Title: Inner membrane complex sub-compartment protein 1 (PF3D7_1011000), Plasmodium falciparum

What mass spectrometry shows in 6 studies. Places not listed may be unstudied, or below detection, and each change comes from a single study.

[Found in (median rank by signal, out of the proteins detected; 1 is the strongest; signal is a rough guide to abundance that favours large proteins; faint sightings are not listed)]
• stage V gametocytes	rank 140 of 2300 (1 study)
• gametocytes	rank 240 of 4300 (1 study)
• cultured cells	rank 1300 of 3800 (2 studies, 260 to 2400)
• cultured cells (Plasmodium falciparum with Homo sapiens)	rank 1100 of 2500 (1 study)
• asexual blood stage (Plasmodium falciparum with Homo sapiens)	rank 2400 of 5900 (1 study)

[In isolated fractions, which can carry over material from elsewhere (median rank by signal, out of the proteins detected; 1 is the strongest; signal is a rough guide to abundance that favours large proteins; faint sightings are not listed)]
• gametocytes, 25-35% sucrose fraction	rank 4 of 1600 (1 study)
• gametocytes, 35-45% sucrose fraction	rank 28 of 1700 (1 study)
• gametocytes, 45-60% sucrose fraction	rank 45 of 1700 (1 study)

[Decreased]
• GD1 knockout vs wild type, day 3 — Plasmodium falciparum gametocytes in cultured human red blood cells — 3.5-fold (n=5)
• GD1 knockout vs wild type, day 5 — Plasmodium falciparum gametocytes in cultured human red blood cells — 4.4-fold (n=5)
• DPL deletion vs wild type, day 9 — Plasmodium falciparum IGP2 gametocytes in cultured human red blood cells — 1.7-fold (n=4)
• DPL deletion vs wild type, day 12 — Plasmodium falciparum IGP2 gametocytes in cultured human red blood cells — 1.5-fold (n=4)